## TCDM_07700 (Calpain-like cysteine peptidase), Trypanosoma cruzi

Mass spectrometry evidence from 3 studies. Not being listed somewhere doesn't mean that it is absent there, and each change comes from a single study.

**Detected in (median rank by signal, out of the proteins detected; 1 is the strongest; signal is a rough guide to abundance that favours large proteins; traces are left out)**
cultured cells [rank 1300 of 3400 (2 studies, 510 to 2100)]
cultured cells [rank 1300 of 1900 (1 study)]

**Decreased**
Trypanosoma cruzi Sylvio X10 metacyclic trypomastigotes purified from culture vs Trypanosoma cruzi Sylvio X10 epimastigotes from axenic culture | metacyclic trypomastigotes vs epimastigotes | 11× (n=4)
Trypanosoma cruzi Sylvio X10 amastigotes purified from infected H9-C2 cardiomyocyte cultures vs Trypanosoma cruzi Sylvio X10 epimastigotes from axenic culture | amastigotes vs epimastigotes | quantified only in Epimastigotes (n=4)
Trypanosoma cruzi Sylvio X10 cell culture-derived trypomastigotes from infected H9-C2 cardiomyocyte cultures vs Trypanosoma cruzi Sylvio X10 epimastigotes from axenic culture | cell-derived trypomastigotes vs epimastigotes | 3.4× (n=4)